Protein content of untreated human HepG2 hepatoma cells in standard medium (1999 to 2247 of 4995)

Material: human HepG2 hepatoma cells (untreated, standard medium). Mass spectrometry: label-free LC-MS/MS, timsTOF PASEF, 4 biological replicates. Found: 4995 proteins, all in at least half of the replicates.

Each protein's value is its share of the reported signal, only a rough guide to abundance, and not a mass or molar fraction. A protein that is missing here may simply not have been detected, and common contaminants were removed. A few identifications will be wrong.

| rank | gene | protein name | amount (ppm) |
| --- | --- | --- | --- |
| 1999 | UBTF | Nucleolar transcription factor 1 | 71 |
| 2000 | CYRIB | CYFIP-related Rac1 interactor B | 71 |
| 2001 | RASSF7 | Ras association domain-containing protein 7 | 71 |
| 2002 | RSF1 | Remodeling and spacing factor 1 | 71 |
| 2003 | MRPS10 | Small ribosomal subunit protein uS10m | 71 |
| 2004 | NCKAP1 | Nck-associated protein 1 | 71 |
| 2005 | EPN1 | Epsin-1 | 71 |
| 2006 | TFB1M | Dimethyladenosine transferase 1, mitochondrial | 71 |
| 2007 | PRX | Periaxin | 71 |
| 2008 | RANBP2 | E3 SUMO-protein ligase RanBP2 | 71 |
| 2009 | PRPS2 | Ribose-phosphate pyrophosphokinase 2 | 70 |
| 2010 | NIBAN2 | Protein Niban 2 | 70 |
| 2011 | MRPL3 | Large ribosomal subunit protein uL3m | 70 |
| 2012 | MEMO1 | Protein MEMO1 | 70 |
| 2013 | BRCC3 | Lys-63-specific deubiquitinase BRCC36 | 70 |
| 2014 | ERAL1 | GTPase Era, mitochondrial | 70 |
| 2015 | ACTL6A | Actin-like protein 6A | 70 |
| 2016 | THOC3 | THO complex subunit 3 | 70 |
| 2017 | UXS1 | UDP-glucuronic acid decarboxylase 1 | 70 |
| 2018 | PDCD11 | Protein RRP5 homolog | 70 |
| 2019 | CASP8 | Caspase-8 | 70 |
| 2020 | AP1S1 | AP-1 complex subunit sigma-1A | 70 |
| 2021 | PAF1 | RNA polymerase II-associated factor 1 homolog | 70 |
| 2022 | BCAP31 | B-cell receptor-associated protein 31 | 70 |
| 2023 | NUP214 | Nuclear pore complex protein Nup214 | 69 |
| 2024 | SIRT5 | NAD-dependent protein deacylase sirtuin-5, mitochondrial | 69 |
| 2025 | ATP6V1D | V-type proton ATPase subunit D | 69 |
| 2026 | APLP2 | Amyloid beta precursor like protein 2 | 69 |
| 2027 | NOC2L | Nucleolar complex protein 2 homolog | 69 |
| 2028 | NCAPH | Condensin complex subunit 2 | 69 |
| 2029 | ARF4 | ADP-ribosylation factor 4 | 69 |
| 2030 | BRIX1 | Ribosome biogenesis protein BRX1 homolog | 69 |
| 2031 | DOHH | Deoxyhypusine hydroxylase | 69 |
| 2032 | STX8 | Syntaxin-8 | 69 |
| 2033 | TRMT6 | tRNA (adenine(58)-N(1))-methyltransferase non-catalytic subunit TRM6 | 69 |
| 2034 | LAMB1 | Laminin subunit beta-1 | 69 |
| 2035 | TTC4 | Tetratricopeptide repeat protein 4 | 69 |
| 2036 | KIAA0319L | Dyslexia-associated protein KIAA0319-like protein | 68 |
| 2037 | PRPF38A | Pre-mRNA-splicing factor 38A | 68 |
| 2038 | LNPK | Endoplasmic reticulum junction formation protein lunapark | 68 |
| 2039 | GSTT1 | Glutathione S-transferase theta-1 | 68 |
| 2040 | TRMT10C | tRNA methyltransferase 10 homolog C | 68 |
| 2041 | EMC7 | Endoplasmic reticulum membrane protein complex subunit 7 | 68 |
| 2042 | KPNA6 | Importin subunit alpha-7 | 68 |
| 2043 | NRBP1 | Nuclear receptor-binding protein | 68 |
| 2044 | SLC16A1 | Monocarboxylate transporter 1 | 68 |
| 2045 | GGH | Gamma-glutamyl hydrolase | 68 |
| 2046 | AACS | Acetoacetyl-CoA synthetase | 68 |
| 2047 | PAWR | PRKC apoptosis WT1 regulator protein | 68 |
| 2048 | TP53RK | EKC/KEOPS complex subunit TP53RK | 68 |
| 2049 | NAXE | NAD(P)H-hydrate epimerase | 68 |
| 2050 | ITGA6 | Integrin alpha-6 | 68 |
| 2051 | NUBPL | Iron-sulfur cluster transfer protein NUBPL | 68 |
| 2052 | MRPL2 | Large ribosomal subunit protein uL2m | 67 |
| 2053 | PSMD9 | 26S proteasome non-ATPase regulatory subunit 9 | 67 |
| 2054 | NELFA | Negative elongation factor A | 67 |
| 2055 | NCSTN | Nicastrin | 67 |
| 2056 | SEH1L | Nucleoporin SEH1 | 67 |
| 2057 | PUDP | Pseudouridine-5'-phosphatase | 67 |
| 2058 | EPCAM | Epithelial cell adhesion molecule | 67 |
| 2059 | TRAPPC6B | Trafficking protein particle complex subunit 6B | 67 |
| 2060 | ZPR1 | Zinc finger protein ZPR1 | 67 |
| 2061 | RMDN1 | Regulator of microtubule dynamics protein 1 | 67 |
| 2062 | TUBB4B | Tubulin beta-4B chain | 67 |
| 2063 | HS1BP3 | HCLS1-binding protein 3 | 67 |
| 2064 | STRIP1 | Striatin-interacting protein 1 | 67 |
| 2065 | FAF2 | FAS-associated factor 2 | 67 |
| 2066 | EHD1 | EH domain-containing protein 1 | 66 |
| 2067 | KDM1A | Lysine-specific histone demethylase 1A | 66 |
| 2068 | LUC7L | Putative RNA-binding protein Luc7-like 1 | 66 |
| 2069 | RAB5A | Ras-related protein Rab-5A | 66 |
| 2070 | DERA | Deoxyribose-phosphate aldolase | 66 |
| 2071 | DCTD | Deoxycytidylate deaminase | 66 |
| 2072 | QNG1 | Queuosine 5'-phosphate N-glycosylase/hydrolase | 66 |
| 2073 | RBMS1 | RNA-binding motif, single-stranded-interacting protein 1 | 66 |
| 2074 | LSS | Lanosterol synthase | 66 |
| 2075 | TUBG1 | Tubulin gamma-1 chain | 66 |
| 2076 | TBRG4 | FAST kinase domain-containing protein 4 | 66 |
| 2077 | MRPL21 | Large ribosomal subunit protein bL21m | 66 |
| 2078 | MYL12B | Myosin regulatory light chain 12B | 66 |
| 2079 | STOM | Stomatin | 66 |
| 2080 | GIGYF2 | GRB10-interacting GYF protein 2 | 66 |
| 2081 | EXOSC2 | Exosome complex component RRP4 | 66 |
| 2082 | CDK2 | Cyclin-dependent kinase 2 | 66 |
| 2083 | PSMG4 | Proteasome assembly chaperone 4 | 66 |
| 2084 | GABARAP | Gamma-aminobutyric acid receptor-associated protein | 66 |
| 2085 | EBNA1BP2 | Probable rRNA-processing protein EBP2 | 66 |
| 2086 | LYRM7 | Complex III assembly factor LYRM7 | 66 |
| 2087 | EMD | Emerin | 66 |
| 2088 | GNS | N-acetylglucosamine-6-sulfatase | 66 |
| 2089 | SNX12 | Sorting nexin-12 | 65 |
| 2090 | HSPA13 | Heat shock 70 kDa protein 13 | 65 |
| 2091 | CHP1 | Calcineurin B homologous protein 1 | 65 |
| 2092 | NFS1 | Cysteine desulfurase | 65 |
| 2093 | WDR26 | WD repeat-containing protein 26 | 65 |
| 2094 | BROX | BRO1 domain-containing protein BROX | 65 |
| 2095 | GID8 | Glucose-induced degradation protein 8 homolog | 65 |
| 2096 | TOP1 | DNA topoisomerase 1 | 65 |
| 2097 | MYO6 | Unconventional myosin-VI | 65 |
| 2098 | SLTM | SAFB-like transcription modulator | 65 |
| 2099 | HDDC3 | Guanosine-3',5'-bis(diphosphate) 3'-pyrophosphohydrolase MESH1 | 65 |
| 2100 | EXOSC5 | Exosome complex component RRP46 | 65 |
| 2101 | HDAC2 | Histone deacetylase 2 | 65 |
| 2102 | GOSR1 | Golgi SNAP receptor complex member 1 | 65 |
| 2103 | ATP2B1 | Plasma membrane calcium-transporting ATPase 1 | 65 |
| 2104 | UGT2A3 | UDP-glucuronosyltransferase 2A3 | 65 |
| 2105 | GTF3C3 | General transcription factor 3C polypeptide 3 | 65 |
| 2106 | SYNE1 | Nesprin-1 | 64 |
| 2107 | MAN2B1 | Lysosomal alpha-mannosidase | 64 |
| 2108 | CPSF2 | Cleavage and polyadenylation specificity factor subunit 2 | 64 |
| 2109 | JMJD6 | Bifunctional arginine demethylase and lysyl-hydroxylase JMJD6 | 64 |
| 2110 | HEXA | Beta-hexosaminidase subunit alpha | 64 |
| 2111 | B4GAT1 | Beta-1,4-glucuronyltransferase 1 | 64 |
| 2112 | RBM17 | Splicing factor 45 | 64 |
| 2113 | HAUS4 | HAUS augmin-like complex subunit 4 | 64 |
| 2114 | TIMM9 | Mitochondrial import inner membrane translocase subunit Tim9 | 64 |
| 2115 | PHAX | Phosphorylated adapter RNA export protein | 64 |
| 2116 | PDLIM7 | PDZ and LIM domain protein 7 | 64 |
| 2117 | NHLRC2 | NHL repeat-containing protein 2 | 64 |
| 2118 | RNF40 | E3 ubiquitin-protein ligase BRE1B | 64 |
| 2119 | TOR1AIP1 | Torsin-1A-interacting protein 1 | 64 |
| 2120 | RFC3 | Replication factor C subunit 3 | 64 |
| 2121 | AP3M1 | AP-3 complex subunit mu-1 | 64 |
| 2122 | WRNIP1 | ATPase WRNIP1 | 64 |
| 2123 | DCAF13 | DDB1- and CUL4-associated factor 13 | 64 |
| 2124 | GNAS | Guanine nucleotide-binding protein G(s) subunit alpha isoforms short | 64 |
| 2125 | GNL1 | Guanine nucleotide-binding protein-like 1 | 64 |
| 2126 | STUB1 | E3 ubiquitin-protein ligase CHIP | 64 |
| 2127 | FLOT2 | Flotillin-2 | 64 |
| 2128 | PLRG1 | Pleiotropic regulator 1 | 63 |
| 2129 | NUDCD1 | NudC domain-containing protein 1 | 63 |
| 2130 | PTRH1 | Peptidyl-tRNA hydrolase | 63 |
| 2131 | DNAJA3 | DnaJ homolog subfamily A member 3, mitochondrial | 63 |
| 2132 | EMC1 | ER membrane protein complex subunit 1 | 63 |
| 2133 | THNSL1 | Threonine synthase-like 1 | 63 |
| 2134 | NOL7 | U3 small nucleolar RNA-associated protein NOL7 | 63 |
| 2135 | DNAAF5 | Dynein axonemal assembly factor 5 | 63 |
| 2136 | PAIP1 | Polyadenylate-binding protein-interacting protein 1 | 63 |
| 2137 | RPL7L1 | Ribosomal protein uL30-like | 63 |
| 2138 | PARD6B | Partitioning defective 6 homolog beta | 63 |
| 2139 | NADK2 | NAD kinase 2, mitochondrial | 63 |
| 2140 | SMN1 | Survival motor neuron protein | 63 |
| 2141 | LPP | Lipoma-preferred partner | 63 |
| 2142 | EPS15L1 | Epidermal growth factor receptor substrate 15-like 1 | 63 |
| 2143 | PRORP | Mitochondrial ribonuclease P catalytic subunit | 63 |
| 2144 | TXNDC9 | Thioredoxin domain-containing protein 9 | 63 |
| 2145 | CASP7 | Caspase-7 | 63 |
| 2146 | FAM98A | Protein FAM98A | 63 |
| 2147 | GTF2E1 | General transcription factor IIE subunit 1 | 63 |
| 2148 | ITGB5 | Integrin beta-5 | 63 |
| 2149 | NLN | Neurolysin, mitochondrial | 62 |
| 2150 | STRN4 | Striatin-4 | 62 |
| 2151 | SEC63 | Translocation protein SEC63 homolog | 62 |
| 2152 | RAB3GAP1 | Rab3 GTPase-activating protein catalytic subunit | 62 |
| 2153 | TFCP2L1 | Transcription factor CP2-like protein 1 | 62 |
| 2154 | STT3B | Dolichyl-diphosphooligosaccharide--protein glycosyltransferase subunit STT3B | 62 |
| 2155 | MRFAP1 | MORF4 family-associated protein 1 | 62 |
| 2156 | PRRC2A | Protein PRRC2A | 62 |
| 2157 | NUP43 | Nucleoporin Nup43 | 62 |
| 2158 | FMO5 | Flavin-containing monooxygenase 5 | 62 |
| 2159 | ALCAM | CD166 antigen | 62 |
| 2160 | NELFB | Negative elongation factor B | 62 |
| 2161 | GCDH | Glutaryl-CoA dehydrogenase, mitochondrial | 62 |
| 2162 | PPP4R2 | Serine/threonine-protein phosphatase 4 regulatory subunit 2 | 62 |
| 2163 | USP19 | Ubiquitin carboxyl-terminal hydrolase 19 | 62 |
| 2164 | COG1 | Conserved oligomeric Golgi complex subunit 1 | 61 |
| 2165 | ZW10 | Centromere/kinetochore protein zw10 homolog | 61 |
| 2166 | PTPN23 | Tyrosine-protein phosphatase non-receptor type 23 | 61 |
| 2167 | GTF2E2 | Transcription initiation factor IIE subunit beta | 61 |
| 2168 | EVPL | Envoplakin | 61 |
| 2169 | MRPL38 | Large ribosomal subunit protein mL38 | 61 |
| 2170 | DYNC1LI2 | Cytoplasmic dynein 1 light intermediate chain 2 | 61 |
| 2171 | STX5 | Syntaxin-5 | 61 |
| 2172 | UBE2V2 | Ubiquitin-conjugating enzyme E2 variant 2 | 61 |
| 2173 | PUM2 | Pumilio homolog 2 | 61 |
| 2174 | VPS28 | Vacuolar protein sorting-associated protein 28 homolog | 61 |
| 2175 | NFKB1 | Nuclear factor NF-kappa-B p105 subunit | 61 |
| 2176 | TNS3 | Tensin-3 | 61 |
| 2177 | MTHFS | 5-formyltetrahydrofolate cyclo-ligase | 61 |
| 2178 | GINS4 | DNA replication complex GINS protein SLD5 | 61 |
| 2179 | S100A1 | Protein S100-A1 | 61 |
| 2180 | STK24 | Serine/threonine-protein kinase 24 | 61 |
| 2181 | RTCA | RNA 3'-terminal phosphate cyclase | 61 |
| 2182 | HSBP1 | Heat shock factor-binding protein 1 | 61 |
| 2183 | TBC1D4 | TBC1 domain family member 4 | 61 |
| 2184 | MGRN1 | E3 ubiquitin-protein ligase MGRN1 | 61 |
| 2185 | CTR9 | RNA polymerase-associated protein CTR9 homolog | 61 |
| 2186 | OGT | UDP-N-acetylglucosamine--peptide N-acetylglucosaminyltransferase 110 kDa subunit | 61 |
| 2187 | SMC4 | Structural maintenance of chromosomes protein 4 | 61 |
| 2188 | CAMK2D | Calcium/calmodulin-dependent protein kinase type II subunit delta | 61 |
| 2189 | MRPL47 | Large ribosomal subunit protein uL29m | 61 |
| 2190 | EIF4E2 | Eukaryotic translation initiation factor 4E type 2 | 61 |
| 2191 | DIS3L2 | DIS3-like exonuclease 2 | 61 |
| 2192 | EPS8 | Epidermal growth factor receptor kinase substrate 8 | 61 |
| 2193 | MTA1 | Metastasis-associated protein MTA1 | 61 |
| 2194 | LRP1 | Prolow-density lipoprotein receptor-related protein 1 | 61 |
| 2195 | PRRC2C | Protein PRRC2C | 61 |
| 2196 | CCDC86 | Coiled-coil domain-containing protein 86 | 60 |
| 2197 | BLVRB | Flavin reductase (NADPH) | 60 |
| 2198 | ADPGK | ADP-dependent glucokinase | 60 |
| 2199 | ARFGEF2 | Brefeldin A-inhibited guanine nucleotide-exchange protein 2 | 60 |
| 2200 | DOCK3 | Dedicator of cytokinesis protein 3 | 60 |
| 2201 | MARS2 | Methionine--tRNA ligase, mitochondrial | 60 |
| 2202 | ABCC1 | Multidrug resistance-associated protein 1 | 60 |
| 2203 | ARG2 | Arginase-2, mitochondrial | 60 |
| 2204 | DDX23 | Probable ATP-dependent RNA helicase DDX23 | 60 |
| 2205 | NUDCD2 | NudC domain-containing protein 2 | 60 |
| 2206 | MCRS1 | Microspherule protein 1 | 60 |
| 2207 | SGPL1 | Sphingosine-1-phosphate lyase 1 | 60 |
| 2208 | UTP14A | U3 small nucleolar RNA-associated protein 14 homolog A | 60 |
| 2209 | MEAK7 | MTOR-associated protein MEAK7 | 60 |
| 2210 | H1-5 | Histone H1.5 | 60 |
| 2211 | PIH1D1 | PIH1 domain-containing protein 1 | 60 |
| 2212 | UBA3 | NEDD8-activating enzyme E1 catalytic subunit | 60 |
| 2213 | PEX19 | Peroxisomal biogenesis factor 19 | 60 |
| 2214 | PBK | Lymphokine-activated killer T-cell-originated protein kinase | 60 |
| 2215 | MRPL23 | Large ribosomal subunit protein uL23m | 60 |
| 2216 | TRIP10 | Cdc42-interacting protein 4 | 59 |
| 2217 | CHLSN | Protein cholesin | 59 |
| 2218 | PSAP | Prosaposin | 59 |
| 2219 | DDX20 | Probable ATP-dependent RNA helicase DDX20 | 59 |
| 2220 | COTL1 | Coactosin-like protein | 59 |
| 2221 | RING1 | E3 ubiquitin-protein ligase RING1 | 59 |
| 2222 | ALDH1L1 | Cytosolic 10-formyltetrahydrofolate dehydrogenase | 59 |
| 2223 | PLK1 | Serine/threonine-protein kinase PLK1 | 59 |
| 2224 | AGL | Glycogen debranching enzyme | 59 |
| 2225 | NXF1 | Nuclear RNA export factor 1 | 59 |
| 2226 | STK26 | Serine/threonine-protein kinase 26 | 59 |
| 2227 | UAP1L1 | UDP-N-acetylhexosamine pyrophosphorylase-like protein 1 | 59 |
| 2228 | NQO2 | Ribosyldihydronicotinamide dehydrogenase [quinone] | 59 |
| 2229 | MTOR | Serine/threonine-protein kinase mTOR | 59 |
| 2230 | GGCX | Vitamin K-dependent gamma-carboxylase | 59 |
| 2231 | PPP4R1 | Serine/threonine-protein phosphatase 4 regulatory subunit 1 | 59 |
| 2232 | TMED2 | Transmembrane emp24 domain-containing protein 2 | 59 |
| 2233 | RFC2 | Replication factor C subunit 2 | 59 |
| 2234 | PRCP | Lysosomal Pro-X carboxypeptidase | 59 |
| 2235 | NUP133 | Nuclear pore complex protein Nup133 | 59 |
| 2236 | RBPMS | RNA-binding protein with multiple splicing | 59 |
| 2237 | MRPS5 | Small ribosomal subunit protein uS5m | 59 |
| 2238 | KPNA4 | Importin subunit alpha-3 | 59 |
| 2239 | PDCD2L | Programmed cell death protein 2-like | 59 |
| 2240 | DDAH2 | Putative hydrolase DDAH2 | 59 |
| 2241 | QRICH1 | Transcriptional regulator QRICH1 | 59 |
| 2242 | NIP7 | 60S ribosome subunit biogenesis protein NIP7 homolog | 58 |
| 2243 | YLPM1 | YLP motif-containing protein 1 | 58 |
| 2244 | CKAP5 | Cytoskeleton-associated protein 5 | 58 |
| 2245 | FNDC1 | Fibronectin type III domain-containing protein 1 | 58 |
| 2246 | BSDC1 | BSD domain-containing protein 1 | 58 |
| 2247 | MAP4K4 | Mitogen-activated protein kinase kinase kinase kinase 4 | 58 |